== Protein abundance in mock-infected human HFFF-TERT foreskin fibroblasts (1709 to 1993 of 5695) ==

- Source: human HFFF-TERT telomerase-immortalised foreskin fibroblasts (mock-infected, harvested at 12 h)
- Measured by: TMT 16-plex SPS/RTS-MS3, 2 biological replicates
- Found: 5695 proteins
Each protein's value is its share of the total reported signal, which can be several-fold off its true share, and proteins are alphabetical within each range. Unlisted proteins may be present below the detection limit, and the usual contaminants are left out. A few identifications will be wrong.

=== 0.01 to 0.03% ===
AACS (Acetoacetyl-CoA synthetase); ACP1 (Low molecular weight phosphotyrosine protein phosphatase); ADI1 (Acireductone dioxygenase); AGK (Acylglycerol kinase, mitochondrial); AGL (Glycogen debranching enzyme); AHCYL1 (S-adenosylhomocysteine hydrolase-like protein 1); AHCYL2 (Adenosylhomocysteinase 3); AIDA (Axin interactor, dorsalization-associated protein); AKAP9 (A-kinase anchor protein 9); AKR7A2 (Aflatoxin B1 aldehyde reductase member 2); ANO10 (Anoctamin-10); ARF6 (ADP-ribosylation factor 6); ARFIP1 (Arfaptin-1).
ARHGEF17 (Rho guanine nucleotide exchange factor 17); ARID1A (AT-rich interactive domain-containing protein 1A); ARMCX3 (Armadillo repeat-containing X-linked protein 3); ARPC5L (Actin-related protein 2/3 complex subunit 5-like protein); ATP1A3 (Sodium/potassium-transporting ATPase subunit alpha-3); ATP5ME (ATP synthase F(0) complex subunit e, mitochondrial); ATP5MG (ATP synthase F(0) complex subunit g, mitochondrial); ATP6AP1 (V-type proton ATPase subunit S1); ATP6V1H (V-type proton ATPase subunit H); ATXN2 (Ataxin-2); BCLAF1 (Bcl-2-associated transcription factor 1); BIRC6 (Dual E2 ubiquitin-conjugating enzyme/E3 ubiquitin-protein ligase BIRC6); BSG (Basigin).
BUB3 (Mitotic checkpoint protein BUB3); CAMK2D (Calcium/calmodulin-dependent protein kinase type II subunit delta); CASP1 (Caspase-1); CAT (Catalase); CCDC124 (Coiled-coil domain-containing protein 124); CCDC88A (Girdin); CD2AP (CD2-associated protein); CD81 (CD81 antigen); CDC123 (Translation initiation factor eIF2 assembly protein); CDH2 (Cadherin-2); CEBPZ (CCAAT/enhancer-binding protein zeta); CEP170 (Centrosomal protein of 170 kDa); CHAMP1 (Chromosome alignment-maintaining phosphoprotein 1).
CISD2 (CDGSH iron-sulfur domain-containing protein 2); CMBL (Carboxymethylenebutenolidase homolog); CNBP (CCHC-type zinc finger nucleic acid binding protein); CNOT9 (CCR4-NOT transcription complex subunit 9); COBLL1 (Cordon-bleu protein-like 1); COG7 (Conserved oligomeric Golgi complex subunit 7); COPS8 (COP9 signalosome complex subunit 8); CPSF6 (Cleavage and polyadenylation specificity factor subunit 6); CPSF7 (Cleavage and polyadenylation specificity factor subunit 7); CRK (Adapter molecule crk); CRMP1 (Dihydropyrimidinase-related protein 1); CRYZ (Quinone oxidoreductase); CSNK2B (Casein kinase II subunit beta).
CSTF2T (Cleavage stimulation factor subunit 2 tau variant); CTR9 (RNA polymerase-associated protein CTR9 homolog); CWF19L1 (CWF19-like protein 1); CXCL12 (Stromal cell-derived factor 1); CYB5R1 (NADH-cytochrome b5 reductase 1); CZIB (CXXC motif containing zinc binding protein); DDR2 (Discoidin domain-containing receptor 2); DDX47 (Probable ATP-dependent RNA helicase DDX47); DGKA (Diacylglycerol kinase alpha); DHRS7 (Dehydrogenase/reductase SDR family member 7); DHX30 (ATP-dependent RNA helicase DHX30); DRG2 (Developmentally-regulated GTP-binding protein 2); DYNLL1 (Dynein light chain 1, cytoplasmic).
ECI1 (Enoyl-CoA delta isomerase 1, mitochondrial); EDF1 (Endothelial differentiation-related factor 1); EIF3K (Eukaryotic translation initiation factor 3 subunit K); EIF6 (Eukaryotic translation initiation factor 6); ELOC (Elongin-C); EPHX1 (Epoxide hydrolase 1); EPN1 (Epsin-1); ERH (Enhancer of rudimentary homolog); ETHE1 (Persulfide dioxygenase ETHE1, mitochondrial); FABP5 (Fatty acid-binding protein 5); FAF1 (FAS-associated factor 1); FBLN1 (Fibulin-1); FKBP14 (Peptidyl-prolyl cis-trans isomerase FKBP14).
FKBP2 (Peptidyl-prolyl cis-trans isomerase FKBP2); FUS (RNA-binding protein FUS); GGH (Gamma-glutamyl hydrolase); GLB1 (Beta-galactosidase); GLYR1 (Cytokine-like nuclear factor N-PAC); GMPPA (Mannose-1-phosphate guanylyltransferase regulatory subunit alpha); GNPNAT1 (Glucosamine 6-phosphate N-acetyltransferase); GNS (N-acetylglucosamine-6-sulfatase); GPKOW (G-patch domain and KOW motifs-containing protein); GRIPAP1 (GRIP1-associated protein 1); GRSF1 (G-rich sequence factor 1); GSDME (Gasdermin-E); GTF2F2 (General transcription factor IIF subunit 2).
GTPBP1 (GTP-binding protein 1); HAT1 (Histone acetyltransferase type B catalytic subunit); HIBADH (3-hydroxyisobutyrate dehydrogenase, mitochondrial); HMGCL (Hydroxymethylglutaryl-CoA lyase, mitochondrial); HMOX1 (Heme oxygenase 1); HPCAL1 (Hippocalcin-like protein 1); HSPA6 (Heat shock 70 kDa protein 6); HTRA1 (Serine protease HTRA1); IFT27 (Intraflagellar transport protein 27 homolog); ILVBL (2-hydroxyacyl-CoA lyase 2); INTS1 (Integrator complex subunit 1); ITGA4 (Integrin alpha-4); IWS1 (Protein IWS1 homolog).
JPT2 (Jupiter microtubule associated homolog 2); KIF15 (Kinesin-like protein KIF15); KIF1B (Kinesin-like protein KIF1B); KIF20A (Kinesin-like protein KIF20A); KYAT3 (Kynurenine--oxoglutarate transaminase 3); LAMTOR2 (Ragulator complex protein LAMTOR2); LARP4B (La-related protein 4B); LARP7 (La-related protein 7); LGALS8 (Galectin-8); LMCD1 (LIM and cysteine-rich domains protein 1); LNPK (Endoplasmic reticulum junction formation protein lunapark); LSM2 (U6 snRNA-associated Sm-like protein LSm2); LSM4 (U6 snRNA-associated Sm-like protein LSm4).
LZIC (Protein LZIC); MAN2B1 (Lysosomal alpha-mannosidase); MAP2K3 (Dual specificity mitogen-activated protein kinase kinase 3); MAP4K5 (Mitogen-activated protein kinase kinase kinase kinase 5); MAPK14 (Mitogen-activated protein kinase 14); MAPKAPK2 (MAP kinase-activated protein kinase 2); MASP1 (Mannan-binding lectin serine protease 1); MAT2B (Methionine adenosyltransferase 2 subunit beta); MED15 (Mediator of RNA polymerase II transcription subunit 15); MINPP1 (Multiple inositol polyphosphate phosphatase 1); MKLN1 (Muskelin); MPI (Mannose-6-phosphate isomerase); MRPL1 (Large ribosomal subunit protein uL1m).
MRPL49 (Large ribosomal subunit protein mL49); MRPS31 (Small ribosomal subunit protein mS31); MTAP (S-methyl-5'-thioadenosine phosphorylase); MVK (Mevalonate kinase); MYG1 (MYG1 exonuclease); MYO10 (Unconventional myosin-X); MYO6 (Unconventional myosin-VI); NAE1 (NEDD8-activating enzyme E1 regulatory subunit); NCALD (Neurocalcin-delta); NDRG3 (Protein NDRG3); NDUFA10 (NADH dehydrogenase [ubiquinone] 1 alpha subcomplex subunit 10, mitochondrial); NDUFB3 (NADH dehydrogenase [ubiquinone] 1 beta subcomplex subunit 3); NDUFS2 (NADH dehydrogenase [ubiquinone] iron-sulfur protein 2, mitochondrial).
NDUFS3 (NADH dehydrogenase [ubiquinone] iron-sulfur protein 3, mitochondrial); NDUFV1 (NADH dehydrogenase [ubiquinone] flavoprotein 1, mitochondrial); NEDD4 (E3 ubiquitin-protein ligase NEDD4); NEFM (Neurofilament medium polypeptide); NEK6 (Serine/threonine-protein kinase Nek6); NELFB (Negative elongation factor B); NIFK (MKI67 FHA domain-interacting nucleolar phosphoprotein); NIPSNAP3A (Protein NipSnap homolog 3A); NOC2L (Nucleolar complex protein 2 homolog); NOL11 (Nucleolar protein 11); NOSIP (Nitric oxide synthase-interacting protein); NRAS (GTPase NRas); NRBP1 (Nuclear receptor-binding protein).
NSDHL (Sterol-4-alpha-carboxylate 3-dehydrogenase, decarboxylating); NUCKS1 (Nuclear ubiquitous casein and cyclin-dependent kinase substrate 1); NUP133 (Nuclear pore complex protein Nup133); NUP62 (Nuclear pore glycoprotein p62); NXN (Nucleoredoxin); OTUB1 (Ubiquitin thioesterase OTUB1); OXCT1 (Succinyl-CoA:3-ketoacid coenzyme A transferase 1, mitochondrial); P3H4 (Endoplasmic reticulum protein SC65); PAK1 (Serine/threonine-protein kinase PAK 1); PAPOLA (Poly(A) polymerase alpha); PARN (Poly(A)-specific ribonuclease PARN); PARP14 (Protein mono-ADP-ribosyltransferase PARP14); PDCD4 (Programmed cell death protein 4).
PDLIM4 (PDZ and LIM domain protein 4); PDXDC1 (Pyridoxal-dependent decarboxylase domain-containing protein 1); PELP1 (Proline-, glutamic acid- and leucine-rich protein 1); PES1 (Pescadillo homolog); PIK3C3 (Phosphatidylinositol 3-kinase catalytic subunit type 3); PKLR (Pyruvate kinase PKLR); PLBD2 (Putative phospholipase B-like 2); PLCG1 (1-phosphatidylinositol 4,5-bisphosphate phosphodiesterase gamma-1); PMPCA (Mitochondrial-processing peptidase subunit alpha); POLA1 (DNA polymerase alpha catalytic subunit); POLD1 (DNA polymerase delta catalytic subunit); POP1 (Ribonucleases P/MRP protein subunit POP1); PPIH (Peptidyl-prolyl cis-trans isomerase H).
PPP1R7 (Protein phosphatase 1 regulatory subunit 7); PPP2R1B (Serine/threonine-protein phosphatase 2A 65 kDa regulatory subunit A beta isoform); PPP2R5D (Serine/threonine-protein phosphatase 2A 56 kDa regulatory subunit delta isoform); PPP6C (Serine/threonine-protein phosphatase 6 catalytic subunit); PRIM1 (DNA primase small subunit); PRKAA1 (5'-AMP-activated protein kinase catalytic subunit alpha-1); PRKACB (cAMP-dependent protein kinase catalytic subunit beta); PRKAG1 (5'-AMP-activated protein kinase subunit gamma-1); PRP4K (Serine/threonine-protein kinase PRP4 homolog); PRPS2 (Ribose-phosphate pyrophosphokinase 2); PRPSAP1 (Phosphoribosyl pyrophosphate synthase-associated protein 1); PRPSAP2 (Phosphoribosyl pyrophosphate synthase-associated protein 2); PSMD10 (26S proteasome non-ATPase regulatory subunit 10).
PSMD4 (26S proteasome non-ATPase regulatory subunit 4); PSMD9 (26S proteasome non-ATPase regulatory subunit 9); PTMS (Parathymosin); PTPN12 (Tyrosine-protein phosphatase non-receptor type 12); PTPN13 (Tyrosine-protein phosphatase non-receptor type 13); PUM3 (Pumilio homolog 3); PUS7 (Pseudouridylate synthase 7 homolog); PYCR2 (Pyrroline-5-carboxylate reductase 2); QKI (KH domain-containing RNA-binding protein QKI); RAB6B (Ras-related protein Rab-6B); RBM12 (RNA-binding protein 12); RBM26 (RNA-binding protein 26); RBM27 (RNA-binding protein 27).
RCC1 (Regulator of chromosome condensation); RCC2 (Protein RCC2); REEP5 (Receptor expression-enhancing protein 5); RELCH (RAB11-binding protein RELCH); RFC4 (Replication factor C subunit 4); RFC5 (Replication factor C subunit 5); RHOB (Rho-related GTP-binding protein RhoB); RIF1 (Telomere-associated protein RIF1); RMDN3 (Regulator of microtubule dynamics protein 3); RNF20 (E3 ubiquitin-protein ligase BRE1A); RPL36A (Large ribosomal subunit protein eL42); RPS4Y1 (Small ribosomal subunit protein eS4, Y isoform 1); RRAS2 (Ras-related protein R-Ras2).
RTF1 (RNA polymerase-associated protein RTF1 homolog); SACS (Sacsin); SCYL1 (N-terminal kinase-like protein); SEC23B (Protein transport protein Sec23B); SERPINE1 (Plasminogen activator inhibitor 1); SETD3 (Actin-histidine N-methyltransferase); SH3GLB2 (Endophilin-B2); SIN3A (Paired amphipathic helix protein Sin3a); SKIC2 (Superkiller complex protein 2); SKIC8 (Superkiller complex protein 8); SLC25A12 (Electrogenic aspartate/glutamate antiporter SLC25A12, mitochondrial); SLC25A13 (Electrogenic aspartate/glutamate antiporter SLC25A13, mitochondrial); SLC4A1AP (Kanadaptin).
SMARCC1 (SWI/SNF complex subunit SMARCC1); SNAP29 (Synaptosomal-associated protein 29); SNRPA1 (U2 small nuclear ribonucleoprotein A'); SNTB1 (Beta-1-syntrophin); SNU13 (NHP2-like protein 1); SNW1 (SNW domain-containing protein 1); SPCS2 (Signal peptidase complex subunit 2); SPCS3 (Signal peptidase complex subunit 3); SPR (Sepiapterin reductase); SSR1 (Translocon-associated protein subunit alpha); STAM2 (Signal transducing adapter molecule 2); STK3 (Serine/threonine-protein kinase 3); STT3A (Dolichyl-diphosphooligosaccharide--protein glycosyltransferase subunit STT3A).
STXBP1 (Syntaxin-binding protein 1); SUGP2 (SURP and G-patch domain-containing protein 2); SUMO3 (Small ubiquitin-related modifier 3); SUPT5H (Transcription elongation factor SPT5); TATDN1 (Deoxyribonuclease TATDN1); TBC1D15 (TBC1 domain family member 15); TBC1D2 (TBC1 domain family member 2A); TBC1D2B (TBC1 domain family member 2B); TCEA1 (Transcription elongation factor A protein 1); TDRD7 (Tudor domain-containing protein 7); THOC1 (THO complex subunit 1); THUMPD3 (tRNA (guanine(6)-N(2))-methyltransferase THUMP3); TIGAR (Fructose-2,6-bisphosphatase TIGAR).
TJP2 (Tight junction protein 2); TK1 (Thymidine kinase, cytosolic); TMF1 (TATA element modulatory factor); TNS1 (Tensin-1); TOR1AIP1 (Torsin-1A-interacting protein 1); TSFM (Elongation factor Ts, mitochondrial); TSR1 (Pre-rRNA-processing protein TSR1 homolog); TTLL12 (Tubulin--tyrosine ligase-like protein 12); TUBA1C (Tubulin alpha-1C chain); TXNDC9 (Thioredoxin domain-containing protein 9); UBE2V2 (Ubiquitin-conjugating enzyme E2 variant 2); UBE4B (Ubiquitin conjugation factor E4 B); UBFD1 (Ubiquitin domain-containing protein UBFD1).
UBLCP1 (Ubiquitin-like domain-containing CTD phosphatase 1); UBR5 (E3 ubiquitin-protein ligase UBR5); UBTF (Nucleolar transcription factor 1); UPF2 (Regulator of nonsense transcripts 2); VAC14 (Protein VAC14 homolog); VAPB (Vesicle-associated membrane protein-associated protein B/C); WASH2P (WAS protein family homolog 2); WBP2 (WW domain-binding protein 2); WDR44 (WD repeat-containing protein 44); YLPM1 (YLP motif-containing protein 1); ZMPSTE24 (CAAX prenyl protease 1 homolog); ZNF326 (DBIRD complex subunit ZNF326).